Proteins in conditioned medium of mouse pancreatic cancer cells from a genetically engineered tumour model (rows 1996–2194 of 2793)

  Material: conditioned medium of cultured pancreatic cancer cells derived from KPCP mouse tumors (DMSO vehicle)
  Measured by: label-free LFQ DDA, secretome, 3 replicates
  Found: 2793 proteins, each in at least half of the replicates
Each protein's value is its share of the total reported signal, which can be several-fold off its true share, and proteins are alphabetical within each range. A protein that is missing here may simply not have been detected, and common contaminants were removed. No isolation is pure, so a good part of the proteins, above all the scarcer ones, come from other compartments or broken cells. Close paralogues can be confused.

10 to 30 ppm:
  Aatf Protein AATF [annotated in: nucleus and nucleolus]
  Abr Active breakpoint cluster region-related protein [annotated in: cell projection and dendritic spine]
  Acat1 Acetyl-CoA acetyltransferase, mitochondrial [annotated in: mitochondrion]
  Adprs ADP-ribosylhydrolase ARH3 [annotated in: nucleus and cytoplasm]
  Aip AH receptor-interacting protein [annotated in: cytoplasm]
  Akr1e2 1,5-anhydro-D-fructose reductase [annotated in: cytoplasm]
  Apaf1 Apoptotic protease-activating factor 1 [annotated in: cytoplasm]
  Arih2 E3 ubiquitin-protein ligase ARIH2 [annotated in: nucleus and cytoplasm]
  Arl1 ADP-ribosylation factor-like protein 1 [annotated in: Golgi and membrane]
  Arpin Arpin [annotated in: cell projection and lamellipodium]
  Asah2 Neutral ceramidase [annotated in: cell membrane and membrane raft]
  Atg5 Autophagy protein 5 [annotated in: cytoplasm and preautophagosomal structure membrane]
  Atp6v1f V-type proton ATPase subunit F [annotated in: cytoplasmic vesicle and secretory vesicle]
  Atrx Transcriptional regulator ATRX [annotated in: nucleus and chromosome]
  Bcam Basal cell adhesion molecule [annotated in: cell membrane]
  Bcar1 Breast cancer anti-estrogen resistance protein 1 [annotated in: cell junction and focal adhesion]
  Bdnf Neurotrophic factor BDNF precursor form [annotated in: secreted]
  Brk1 Protein BRICK1 [annotated in: cytoplasm and cytoskeleton]
  C1qtnf1 Complement C1q tumor necrosis factor-related protein 1 [annotated in: secreted]
  Ca8 Carbonic anhydrase-related protein
  Ccar2 Cell cycle and apoptosis regulator protein 2 [annotated in: nucleus and cytoplasm]
  Ccdc6 Coiled-coil domain-containing protein 6 [annotated in: cytoplasm and cytoskeleton]
  Ccdc80 Coiled-coil domain-containing protein 80 [annotated in: secreted and extracellular space]
  Ccl20 C-C motif chemokine 20 [annotated in: secreted]
  Ccl8 C-C motif chemokine 8 [annotated in: secreted]
  Cdc42bpb Serine/threonine-protein kinase MRCK beta [annotated in: cytoplasm and cell membrane]
  Chmp5 Charged multivesicular body protein 5 [annotated in: cytoplasm and cytosol]
  Ckb Creatine kinase B-type [annotated in: cytoplasm and cytosol]
  Commd3 COMM domain-containing protein 3 [annotated in: cytoplasm and nucleus]
  Cpd Carboxypeptidase D [annotated in: cell membrane]
  Cpn1 Carboxypeptidase N catalytic chain [annotated in: secreted and extracellular space]
  Cpsf2 Cleavage and polyadenylation specificity factor subunit 2 [annotated in: nucleus]
  Csnk2b Casein kinase II subunit beta [annotated in: nucleus]
  Cul4a Cullin-4A
  Dctn4 Dynactin subunit 4 [annotated in: cytoplasm and cytoskeleton]
  Ddx18 ATP-dependent RNA helicase DDX18 [annotated in: nucleus and nucleolus]
  Dhps Deoxyhypusine synthase
  Dkk3 Dickkopf-related protein 3 [annotated in: secreted]
  Dnajb4 DnaJ homolog subfamily B member 4 [annotated in: cytoplasm and cell membrane]
  Dock7 Dedicator of cytokinesis protein 7 [annotated in: cell projection and axon]
  Dohh Deoxyhypusine hydroxylase
  Dsc2 Desmocollin-2 [annotated in: cell membrane and cell junction]
  Echdc1 Ethylmalonyl-CoA decarboxylase [annotated in: cytoplasm and cytosol]
  Ecpas Proteasome adapter and scaffold protein ECM29 [annotated in: endoplasmic reticulum and endosome]
  Efhd2 EF-hand domain-containing protein D2 [annotated in: membrane raft]
  Efl1 Elongation factor-like GTPase 1
  Eif4g2 Eukaryotic translation initiation factor 4 gamma 2
  Eny2 Transcription and mRNA export factor ENY2 [annotated in: nucleus and nucleoplasm]
  Exosc8 Exosome complex component RRP43 [annotated in: cytoplasm and nucleus]
  Farp1 FERM, ARHGEF and pleckstrin domain-containing protein 1 [annotated in: cell membrane and synapse]
  Fbl rRNA 2'-O-methyltransferase fibrillarin [annotated in: nucleus and nucleolus]
  Fbxo6 F-box only protein 6 [annotated in: cytoplasm]
  Fnbp1l Formin-binding protein 1-like [annotated in: cytoplasm and cytoskeleton]
  Fuca1 Tissue alpha-L-fucosidase [annotated in: lysosome]
  Gatd1 Glutamine amidotransferase-like class 1 domain-containing protein 1 [annotated in: secreted and early endosome]
  Gcn1 Stalled ribosome sensor GCN1 [annotated in: cytoplasm]
  Gga1 ADP-ribosylation factor-binding protein GGA1 [annotated in: Golgi and endosome membrane]
  Gigyf2 GRB10-interacting GYF protein 2
  Gla Alpha-galactosidase A [annotated in: lysosome]
  Glrx5 Glutaredoxin-related protein 5, mitochondrial [annotated in: mitochondrion]
  Gls Glutaminase kidney isoform, mitochondrial [annotated in: mitochondrion and cytoplasm]
  Gstm5 Glutathione S-transferase Mu 5 [annotated in: cytoplasm]
  Gtf2b Transcription initiation factor IIB [annotated in: nucleus and chromosome]
  Gtf2i General transcription factor II-I [annotated in: cytoplasm and nucleus]
  H1-3 Histone H1.3 [annotated in: nucleus and chromosome]
  H2-T23 H-2 class I histocompatibility antigen, D-37 alpha chain [annotated in: membrane]
  Habp2 Factor VII-activating protease [annotated in: secreted]
  Heatr5b HEAT repeat-containing protein 5B [annotated in: cytoplasm and perinuclear region]
  Hexim1 Protein HEXIM1 [annotated in: nucleus and cytoplasm]
  Hibadh 3-hydroxyisobutyrate dehydrogenase, mitochondrial [annotated in: mitochondrion]
  Hspa14 Heat shock 70 kDa protein 14 [annotated in: cytoplasm and cytosol]
  Hspbap1 HSPB1-associated protein 1 [annotated in: cytoplasm]
  Hyal1 Hyaluronidase-1 [annotated in: secreted and lysosome]
  Ifih1 Interferon-induced helicase C domain-containing protein 1 [annotated in: cytoplasm and nucleus]
  Ilkap Integrin-linked kinase-associated serine/threonine phosphatase 2C [annotated in: cytoplasm]
  Immt MICOS complex subunit Mic60 [annotated in: mitochondrion]
  Jmjd6 Bifunctional arginine demethylase and lysyl-hydroxylase JMJD6 [annotated in: nucleus and nucleoplasm]
  Kcmf1 E3 ubiquitin-protein ligase KCMF1 [annotated in: cytoplasm and late endosome]
  Lad1 Ladinin-1 [annotated in: secreted and extracellular space]
  Lancl1 Glutathione S-transferase LANCL1 [annotated in: cytoplasm and cell membrane]
  Lmnb2 Lamin-B2 [annotated in: nucleus]
  Loxl4 Lysyl oxidase homolog 4 [annotated in: secreted and extracellular space]
  Lsm1 U6 snRNA-associated Sm-like protein LSm1 [annotated in: cytoplasm and p-body]
  Lsm12 Protein LSM12 [annotated in: cytoplasm]
  Luc7l2 Putative RNA-binding protein Luc7-like 2 [annotated in: nucleus and nucleoplasm]
  Mdp1 Magnesium-dependent phosphatase 1
  Metrnl Meteorin-like protein [annotated in: secreted]
  Mindy1 Ubiquitin carboxyl-terminal hydrolase MINDY-1
  Mmp19 Matrix metalloproteinase-19 [annotated in: cell membrane and secreted]
  Mospd2 Motile sperm domain-containing protein 2 [annotated in: endoplasmic reticulum]
  Mpi Mannose-6-phosphate isomerase [annotated in: cytoplasm]
  Mrto4 mRNA turnover protein 4 homolog [annotated in: nucleus and nucleolus]
  Mtmr2 Phosphatidylinositol-3,5-bisphosphate 3-phosphatase MTMR2 [annotated in: cytoplasm and early endosome membrane]
  Myo1e Unconventional myosin-Ie [annotated in: cytoplasm and cell junction]
  Naga Alpha-N-acetylgalactosaminidase [annotated in: lysosome]
  Naxd ATP-dependent (S)-NAD(P)H-hydrate dehydratase [annotated in: mitochondrion]
  Nell2 Protein kinase C-binding protein NELL2 [annotated in: secreted]
  Ngf Beta-nerve growth factor [annotated in: secreted and endosome lumen]
  Nqo1 NAD(P)H dehydrogenase [quinone] 1 [annotated in: cytoplasm and cytosol]
  Nradd Death domain-containing membrane protein NRADD [annotated in: cell membrane and nucleus]
  Nup153 Nuclear pore complex protein Nup153 [annotated in: nucleus and nuclear pore complex]
  Nup62 Nuclear pore glycoprotein p62 [annotated in: nucleus and nuclear pore complex]
  Oga Protein O-GlcNAcase [annotated in: cytoplasm and nucleus]
  Oxr1 Oxidation resistance protein 1 [annotated in: mitochondrion and nucleus]
  Pabpc4 Polyadenylate-binding protein
  Padi2 Protein-arginine deiminase type-2 [annotated in: cytoplasm]
  Pcdhgc3 Protocadherin gamma-C3
  Pcyt1a Choline-phosphate cytidylyltransferase A [annotated in: cytoplasm and cytosol]
  Pdcd6 Programmed cell death protein 6 [annotated in: endoplasmic reticulum and cytoplasmic vesicle]
  Pde6d Retinal rod rhodopsin-sensitive cGMP 3',5'-cyclic phosphodiesterase subunit delta [annotated in: cytoplasm and cytosol]
  Pdlim7 PDZ and LIM domain protein 7 [annotated in: cytoplasm and cytoskeleton]
  Pds5a Sister chromatid cohesion protein PDS5 homolog A [annotated in: nucleus]
  Pglyrp1 Peptidoglycan recognition protein 1 [annotated in: cytoplasm and secreted]
  Pgrmc1 Membrane-associated progesterone receptor component 1 [annotated in: microsome membrane and endoplasmic reticulum]
  Phax Phosphorylated adapter RNA export protein [annotated in: nucleus and nucleoplasm]
  Pklr Pyruvate kinase PKLR
  Pomgnt1 Protein O-linked-mannose beta-1,2-N-acetylglucosaminyltransferase 1 [annotated in: Golgi]
  Ppp1r11 E3 ubiquitin-protein ligase PPP1R11
  Ppp1r2 Protein phosphatase inhibitor 2
  Ppp2r1b Serine/threonine-protein phosphatase 2A 65 kDa regulatory subunit A beta isoform
  Ppp4r3b Serine/threonine-protein phosphatase 4 regulatory subunit 3B [annotated in: cytoplasm and cytoskeleton]
  Ppt2 Lysosomal thioesterase PPT2 [annotated in: lysosome]
  Prim2 DNA primase large subunit
  Prpf3 U4/U6 small nuclear ribonucleoprotein Prp3 [annotated in: nucleus]
  Prrc1 Protein PRRC1 [annotated in: Golgi and cytoplasm]
  Prrc2a Protein PRRC2A [annotated in: cytoplasm and nucleus]
  Psmb10 Proteasome subunit beta type-10 [annotated in: cytoplasm and nucleus]
  Psmf1 Proteasome inhibitor PI31 subunit [annotated in: cytoplasm and endoplasmic reticulum]
  Q3UST5 UPF0764 protein C16orf89 homolog [annotated in: secreted]
  Qtrt1 Queuine tRNA-ribosyltransferase catalytic subunit 1 [annotated in: cytoplasm and mitochondrion]
  Rae1 mRNA export factor [annotated in: cytoplasm and nucleus]
  Ramac RNA guanine-N7 methyltransferase activating subunit [annotated in: nucleus]
  Rasa1 Ras GTPase-activating protein 1
  Rbpms RNA-binding protein with multiple splicing [annotated in: nucleus and cytoplasm]
  Reps1 RalBP1-associated Eps domain-containing protein 1 [annotated in: membrane and clathrin-coated pit]
  Rnaseh2a Ribonuclease H2 subunit A [annotated in: nucleus]
  Rnps1 RNA-binding protein with serine-rich domain 1 [annotated in: nucleus and cytoplasm]
  Rpa1 Replication protein A 70 kDa DNA-binding subunit [annotated in: nucleus and pml body]
  Rpl27a Large ribosomal subunit protein uL15 [annotated in: cytoplasm]
  Rpl3 Large ribosomal subunit protein uL3 [annotated in: nucleus and nucleolus]
  Rpl32 Large ribosomal subunit protein eL32 [annotated in: cytoplasm]
  Rpl36a Large ribosomal subunit protein eL42 [annotated in: cytoplasm]
  Rps23 Small ribosomal subunit protein uS12 [annotated in: cytoplasm and cytosol]
  Rps25 Small ribosomal subunit protein eS25 [annotated in: cytoplasm]
  Rps4x Small ribosomal subunit protein eS4 [annotated in: cytoplasm and nucleus]
  Rps6ka3 Ribosomal protein S6 kinase alpha-3 [annotated in: nucleus and cytoplasm]
  Rragc/Rragd Ras-related GTP-binding protein C [annotated in: cytoplasm and nucleus]
  S100a1 Protein S100-A1 [annotated in: cytoplasm and sarcoplasmic reticulum]
  Sart1 U4/U6.U5 tri-snRNP-associated protein 1 [annotated in: nucleus]
  Scamp3 Secretory carrier-associated membrane protein 3 [annotated in: membrane]
  Scrn3 Secernin-3
  Selenbp1/Selenbp2 Methanethiol oxidase [annotated in: nucleus and cytoplasm]
  Sema3f Semaphorin-3F [annotated in: secreted]
  Sfr1 Swi5-dependent recombination DNA repair protein 1 homolog [annotated in: nucleus]
  Sgce Epsilon-sarcoglycan [annotated in: cell membrane and sarcolemma]
  Shc1 SHC-transforming protein 1 [annotated in: cytoplasm and cell junction]
  Shoc2 Leucine-rich repeat protein SHOC-2 [annotated in: cytoplasm and nucleus]
  Sin3a Paired amphipathic helix protein Sin3a [annotated in: nucleus and nucleolus]
  Slc39a6 Zinc transporter ZIP6 [annotated in: cell membrane and cell projection]
  Smap1 Stromal membrane-associated protein 1 [annotated in: cell membrane]
  Smarce1 SWI/SNF-related matrix-associated actin-dependent regulator of chromatin subfamily E member 1 [annotated in: nucleus]
  Smpdl3a Cyclic GMP-AMP phosphodiesterase SMPDL3A [annotated in: secreted]
  Sms Spermine synthase
  Sord Sorbitol dehydrogenase [annotated in: mitochondrion and cell projection]
  Specc1 Cytospin-B [annotated in: nucleus and membrane]
  Spint1 Kunitz-type protease inhibitor 1 [annotated in: secreted and cytoplasm]
  Stambp STAM-binding protein [annotated in: nucleus and membrane]
  Stc1 Stanniocalcin-1 [annotated in: secreted]
  Swap70 Switch-associated protein 70 [annotated in: cytoplasm and cell membrane]
  Tbc1d15 TBC1 domain family member 15 [annotated in: cytoplasm]
  Tecpr1 Tectonin beta-propeller repeat-containing protein 1 [annotated in: cytoplasmic vesicle and autophagosome membrane]
  Tgfb3 Transforming growth factor beta-3 proprotein [annotated in: secreted and extracellular space]
  Tgm2 Protein-glutamine gamma-glutamyltransferase 2 [annotated in: cytoplasm and cytosol]
  Timeless Protein timeless homolog [annotated in: nucleus and chromosome]
  Tkfc Triokinase/FMN cyclase
  Tll1 Tolloid-like protein 1 [annotated in: secreted]
  Tnfrsf1a Tumor necrosis factor receptor superfamily member 1A [annotated in: cell membrane and Golgi]
  Tnfsf12 Tumor necrosis factor ligand superfamily member 12 [annotated in: cell membrane and secreted]
  Tpx2 Targeting protein for Xklp2 [annotated in: nucleus and cytoplasm]
  Tra2a Transformer-2 protein homolog alpha [annotated in: nucleus]
  Trex1 Three-prime repair exonuclease 1 [annotated in: nucleus and cytoplasm]
  Trim25 E3 ubiquitin/ISG15 ligase TRIM25 [annotated in: cytoplasm and stress granule]
  Trmt1 tRNA (guanine(26)-N(2))-dimethyltransferase [annotated in: mitochondrion and nucleus]
  Trmt10a tRNA methyltransferase 10 homolog A [annotated in: nucleus and nucleolus]
  Uba5 Ubiquitin-like modifier-activating enzyme 5 [annotated in: cytoplasm and nucleus]
  Ube2a Ubiquitin-conjugating enzyme E2 A [annotated in: late endosome and lysosome]
  Ube2v1 Ubiquitin-conjugating enzyme E2 variant 1 [annotated in: nucleus]
  Ubfd1 Ubiquitin domain-containing protein UBFD1
  Ubl5 Ubiquitin-like protein 5 [annotated in: cytoplasm and nucleus]
  Ubxn4 UBX domain-containing protein 4 [annotated in: endoplasmic reticulum and nucleus]
  Usp19 Ubiquitin carboxyl-terminal hydrolase 19 [annotated in: endoplasmic reticulum]
  Usp4 Ubiquitin carboxyl-terminal hydrolase 4 [annotated in: cytoplasm and nucleus]
  Vrk1 Serine/threonine-protein kinase VRK1 [annotated in: nucleus and cytoplasm]
  Wdr26 WD repeat-containing protein 26 [annotated in: cytoplasm and nucleus]
  Wdr4 tRNA (guanine-N(7)-)-methyltransferase non-catalytic subunit WDR4 [annotated in: nucleus and chromosome]
  Wdr45b WD repeat domain phosphoinositide-interacting protein 3 [annotated in: preautophagosomal structure and lysosome]
  Wdr6 tRNA (34-2'-O)-methyltransferase regulator WDR6 [annotated in: cytoplasm]
  Xrcc5 X-ray repair cross-complementing protein 5 [annotated in: nucleus and nucleolus]
  Yap1 Transcriptional coactivator YAP1 [annotated in: cytoplasm and nucleus]